Proteins co-purifying with endogenously TY-1-tagged BRCA1 in irradiated human RPE1 cells

RPE1 hTERT TP53-knockout cells carrying a TY-1 tag knocked into the endogenous BRCA1 gene were irradiated with 5 Gy to induce DNA double-strand breaks. One hour later, anti-TY-1 immunoprecipitates were compared with those from irradiated parental untagged cells.

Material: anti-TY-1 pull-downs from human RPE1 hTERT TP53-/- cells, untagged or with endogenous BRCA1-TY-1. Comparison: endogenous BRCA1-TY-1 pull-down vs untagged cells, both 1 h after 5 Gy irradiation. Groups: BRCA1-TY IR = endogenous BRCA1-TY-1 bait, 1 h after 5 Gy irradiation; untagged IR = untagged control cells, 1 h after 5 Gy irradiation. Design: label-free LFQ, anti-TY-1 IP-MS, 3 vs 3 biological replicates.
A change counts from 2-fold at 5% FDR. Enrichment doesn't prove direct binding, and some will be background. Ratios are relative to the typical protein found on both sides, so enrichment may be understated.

Of 298 proteins compared, 1 was enriched.

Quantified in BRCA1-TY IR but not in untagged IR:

| gene | name | replicates detected |
| --- | --- | --- |
| BRCA1 | Breast cancer type 1 susceptibility protein | 3/3 |

Only BRCA1 itself separated from the untagged control. At endogenous expression levels, its partners were not distinguished from background in this comparison.